aroA, 3-phosphoshikimate 1-carboxyvinyltransferase in Haloferax volcanii [HVO_1308]

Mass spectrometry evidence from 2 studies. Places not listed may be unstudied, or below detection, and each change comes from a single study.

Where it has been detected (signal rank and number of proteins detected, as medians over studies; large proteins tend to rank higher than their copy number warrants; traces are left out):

* cultured cells; #870 of 2200 (1 study)

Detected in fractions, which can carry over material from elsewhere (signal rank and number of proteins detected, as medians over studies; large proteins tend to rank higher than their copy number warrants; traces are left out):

* cultured cells, soluble fraction; #300 of 2200 (1 study)
* cultured cells, membranes; #630 of 2200 (1 study)